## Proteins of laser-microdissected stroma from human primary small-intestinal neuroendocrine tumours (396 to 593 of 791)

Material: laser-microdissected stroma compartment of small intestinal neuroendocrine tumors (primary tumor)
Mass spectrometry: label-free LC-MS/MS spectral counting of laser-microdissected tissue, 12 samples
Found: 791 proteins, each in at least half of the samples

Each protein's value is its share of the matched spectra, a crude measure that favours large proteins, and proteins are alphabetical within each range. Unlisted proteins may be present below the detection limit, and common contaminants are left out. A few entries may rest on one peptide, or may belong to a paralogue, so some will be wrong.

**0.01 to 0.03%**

| gene | protein |
| --- | --- |
| ACAT1 | Acetyl-CoA acetyltransferase, mitochondrial |
| ACO1 | Cytoplasmic aconitate hydratase |
| ACTA1 | Actin, alpha skeletal muscle |
| ACTR1A | Alpha-centractin |
| AIFM1 | Apoptosis-inducing factor 1, mitochondrial |
| AKR1C3/AKR1C1 | Aldo-keto reductase family 1 member C3 |
| ALAD | Delta-aminolevulinic acid dehydratase |
| ALDH9A1 | 4-trimethylaminobutyraldehyde dehydrogenase |
| ANP32A | Acidic leucine-rich nuclear phosphoprotein 32 family member A |
| AOC1 | Diamine oxidase [copper-containing] |
| APOE | Apolipoprotein E |
| ARHGDIB | Rho GDP-dissociation inhibitor 2 |
| ARPC1B | Actin-related protein 2/3 complex subunit 1B |
| ARPC3 | Actin-related protein 2/3 complex subunit 3 |
| ARPC4 | Actin-related protein 2/3 complex subunit 4 |
| ARPC5 | Actin-related protein 2/3 complex subunit 5 |
| ATP1A1 | Sodium/potassium-transporting ATPase subunit alpha-1 |
| ATP5F1D | ATP synthase F(1) complex subunit delta, mitochondrial |
| ATP5PD | ATP synthase peripheral stalk subunit d, mitochondrial |
| AZGP1 | Zinc-alpha-2-glycoprotein |
| B2M | Beta-2-microglobulin |
| BAZ1B | Tyrosine-protein kinase BAZ1B |
| CAPN2 | Calpain-2 catalytic subunit |
| CAPZA2 | F-actin-capping protein subunit alpha-2 |
| CAST | Calpastatin |
| CAT | Catalase |
| CAVIN2 | Caveolae-associated protein 2 |
| CBR3 | Carbonyl reductase [NADPH] 3 |
| CCT2 | T-complex protein 1 subunit beta |
| CCT4 | T-complex protein 1 subunit delta |
| CCT6A | T-complex protein 1 subunit zeta |
| CD99 | CD99 antigen |
| CDS2 | Phosphatidate cytidylyltransferase 2 |
| CEP170/CEP170P1 | Centrosomal protein of 170 kDa |
| CFL2 | Cofilin-2 |
| CIRBP | Cold-inducible RNA-binding protein |
| CKAP4 | Cytoskeleton-associated protein 4 |
| COL4A5 | Collagen alpha-5(IV) chain |
| COL7A1 | Collagen alpha-1(VII) chain |
| CORO1A | Coronin-1A |
| CORO1B | Coronin-1B |
| COX5A | Cytochrome c oxidase subunit 5A, mitochondrial |
| COX6B1 | Cytochrome c oxidase subunit 6B1 |
| CP | Ceruloplasmin |
| CRYZ | Quinone oxidoreductase |
| CTSB | Cathepsin B |
| CTSD | Cathepsin D |
| CTTN | Src substrate cortactin |
| CYCS | Cytochrome c |
| DCTN1 | Dynactin subunit 1 |
| DCTN2 | Dynactin subunit 2 |
| DDAH1 | N(G),N(G)-dimethylarginine dimethylaminohydrolase 1 |
| DIABLO | Diablo IAP-binding mitochondrial protein |
| DLD | Dihydrolipoyl dehydrogenase, mitochondrial |
| DMD | Dystrophin |
| DYNC1I2 | Cytoplasmic dynein 1 intermediate chain 2 |
| ECH1 | Delta(3,5)-Delta(2,4)-dienoyl-CoA isomerase, mitochondrial |
| ECHS1 | Enoyl-CoA hydratase, mitochondrial |
| ECM1 | Extracellular matrix protein 1 |
| EEF1D | Elongation factor 1-delta |
| EEF1G | Elongation factor 1-gamma |
| EFEMP2 | EGF-containing fibulin-like extracellular matrix protein 2 |
| EIF5A | Eukaryotic translation initiation factor 5A-1 |
| ENDOD1 | Endonuclease domain-containing 1 protein |
| ESYT1 | Extended synaptotagmin-1 |
| EZR | Ezrin |
| FBLN2 | Fibulin-2 |
| FKBP1A | Peptidyl-prolyl cis-trans isomerase FKBP1A |
| GALK1 | Galactokinase |
| GGT5 | Glutathione hydrolase 5 proenzyme |
| GLIPR2 | Golgi-associated plant pathogenesis-related protein 1 |
| GLOD4 | Glyoxalase domain-containing protein 4 |
| GNG12 | Guanine nucleotide-binding protein G(I)/G(S)/G(O) subunit gamma-12 |
| GOT1 | Aspartate aminotransferase, cytoplasmic |
| GPX3 | Glutathione peroxidase 3 |
| GSTO1 | Glutathione S-transferase omega-1 |
| H1-10 | Histone H1.10 |
| H2AZ1/H2AZ2 | Histone H2A.Z |
| H2BC1 | Histone H2B type 1-A |
| H2BC5 | Histone H2B type 1-D |
| HMGB1P1/HMGB1 | High mobility group protein B1-like 1 |
| HNRNPA0 | Heterogeneous nuclear ribonucleoprotein A0 |
| HNRNPD | Heterogeneous nuclear ribonucleoprotein D0 |
| HNRNPH1 | Heterogeneous nuclear ribonucleoprotein H |
| HNRNPL | Heterogeneous nuclear ribonucleoprotein L |
| HSPE1 | 10 kDa heat shock protein, mitochondrial |
| IGHG4 | Immunoglobulin heavy constant gamma 4 |
| IGHV3-48/IGHV3-53 | Immunoglobulin heavy variable 3-48 |
| IGLV1-47 | Immunoglobulin lambda variable 1-47 |
| ILF2 | Interleukin enhancer-binding factor 2 |
| ILF3 | Interleukin enhancer-binding factor 3 |
| IMPA1 | Inositol monophosphatase 1 |
| ITIH5 | Inter-alpha-trypsin inhibitor heavy chain H5 |
| LAP3 | Cytosol aminopeptidase |
| LCP1 | Plastin-2 |
| LGALS3BP | Galectin-3-binding protein |
| LIMS1 | LIM and senescent cell antigen-like-containing domain protein 1 |
| LRP1 | Prolow-density lipoprotein receptor-related protein 1 |
| LRRC47 | Leucine-rich repeat-containing protein 47 |
| LTA4H | Leukotriene A-4 hydrolase |
| LTBP2 | Latent-transforming growth factor beta-binding protein 2 |
| LXN | Latexin |
| MECP2 | Methyl-CpG-binding protein 2 |
| MIF | Macrophage migration inhibitory factor |
| MRGPRF | Mas-related G-protein coupled receptor member F |
| MRPS9 | Small ribosomal subunit protein uS9m |
| MYH10 | Myosin-10 |
| NDUFS1 | NADH-ubiquinone oxidoreductase 75 kDa subunit, mitochondrial |
| NEXN | Nexilin |
| NME3 | Nucleoside diphosphate kinase 3 |
| NNMT | Nicotinamide N-methyltransferase |
| NPNT | Nephronectin |
| NPTN | Neuroplastin |
| NUCKS1 | Nuclear ubiquitous casein and cyclin-dependent kinase substrate 1 |
| NUMA1 | Nuclear mitotic apparatus protein 1 |
| OGDH | 2-oxoglutarate dehydrogenase complex component E1 |
| ORM1 | Alpha-1-acid glycoprotein 1 |
| PAFAH1B2 | Platelet-activating factor acetylhydrolase IB subunit alpha2 |
| PARP1 | Poly [ADP-ribose] polymerase 1 |
| PARVA | Alpha-parvin |
| PAWR | PRKC apoptosis WT1 regulator protein |
| PDHA1 | Pyruvate dehydrogenase E1 component subunit alpha, somatic form, mitochondrial |
| PDHB | Pyruvate dehydrogenase E1 component subunit beta, mitochondrial |
| PDXK | Pyridoxal kinase |
| PFKM | ATP-dependent 6-phosphofructokinase, muscle type |
| PFN2 | Profilin-2 |
| PGM1 | Phosphoglucomutase-1 |
| PGRMC1 | Membrane-associated progesterone receptor component 1 |
| PLG | Plasminogen |
| PLIN3 | Perilipin-3 |
| PLS3 | Plastin-3 |
| PPA1 | Inorganic pyrophosphatase |
| PPP1CC/PPP1CA/PPP1CB | Serine/threonine-protein phosphatase PP1-gamma catalytic subunit |
| PPP1R12B | Protein phosphatase 1 regulatory subunit 12B |
| PPP1R7 | Protein phosphatase 1 regulatory subunit 7 |
| PPP2CB/PPP2CA | Serine/threonine-protein phosphatase 2A catalytic subunit beta isoform |
| PPP2R1A | Serine/threonine-protein phosphatase 2A 65 kDa regulatory subunit A alpha isoform |
| PRDX5 | Peroxiredoxin-5, mitochondrial |
| PRKG1 | cGMP-dependent protein kinase 1 |
| PSMB1 | Proteasome subunit beta type-1 |
| PSMB8 | Proteasome subunit beta type-8 |
| PSME1 | Proteasome activator complex subunit 1 |
| PTBP1 | Polypyrimidine tract-binding protein 1 |
| PTGR1 | Prostaglandin reductase 1 |
| PYGB | Glycogen phosphorylase, brain form |
| RAB6A | Ras-related protein Rab-6A |
| RAB7A | Ras-related protein Rab-7a |
| RAC2/RAC3/RAC1 | Ras-related C3 botulinum toxin substrate 2 |
| RPL15 | Large ribosomal subunit protein eL15 |
| RPL19 | Large ribosomal subunit protein eL19 |
| RPL23A | Large ribosomal subunit protein uL23 |
| RPL30 | Large ribosomal subunit protein eL30 |
| RPL6 | Large ribosomal subunit protein eL6 |
| RPS11 | Small ribosomal subunit protein uS17 |
| RPS14 | Small ribosomal subunit protein uS11 |
| RPS18 | Small ribosomal subunit protein uS13 |
| RPS19 | Small ribosomal subunit protein eS19 |
| RPS2 | Small ribosomal subunit protein uS5 |
| RPS20 | Small ribosomal subunit protein uS10 |
| RPS25 | Small ribosomal subunit protein eS25 |
| RPS8 | Small ribosomal subunit protein eS8 |
| RSU1 | Ras suppressor protein 1 |
| SEC22B | Vesicle-trafficking protein SEC22b |
| SERBP1 | SERPINE1 mRNA-binding protein 1 |
| SERPINH1 | Serpin H1 |
| SFN | 14-3-3 protein sigma |
| SLC25A11 | Mitochondrial 2-oxoglutarate/malate carrier protein |
| SLC25A12 | Electrogenic aspartate/glutamate antiporter SLC25A12, mitochondrial |
| SLC25A5 | ADP/ATP translocase 2 |
| SLC27A6 | Long-chain fatty acid transport protein 6 |
| SRI | Sorcin |
| SRSF1 | Serine/arginine-rich splicing factor 1 |
| SRSF2 | Serine/arginine-rich splicing factor 2 |
| SSB | Lupus La protein |
| ST13 | Hsc70-interacting protein |
| STIP1 | Stress-induced-phosphoprotein 1 |
| STMN1 | Stathmin |
| SUMO3/SUMO2/SUMO4 | Small ubiquitin-related modifier 3 |
| TBCA | Tubulin-specific chaperone A |
| TCP1 | T-complex protein 1 subunit alpha |
| TES | Testin |
| THBS1 | Thrombospondin-1 |
| THY1 | Thy-1 membrane glycoprotein |
| TKFC | Triokinase/FMN cyclase |
| TMEM43 | Transmembrane protein 43 |
| TMSB10 | Thymosin beta-10 |
| TNS2 | Tensin-2 |
| TPD52 | Tumor protein D52 |
| TRIM28 | Transcription intermediary factor 1-beta |
| TUBA4A | Tubulin alpha-4A chain |
| TUBB3 | Tubulin beta-3 chain |
| TUBB6 | Tubulin beta-6 chain |
| UGDH | UDP-glucose 6-dehydrogenase |
| UQCRC1 | Cytochrome b-c1 complex subunit 1, mitochondrial |
| VIL1 | Villin-1 |
| VPS35 | Vacuolar protein sorting-associated protein 35 |
| XRCC5 | X-ray repair cross-complementing protein 5 |
| YWHAG | 14-3-3 protein gamma |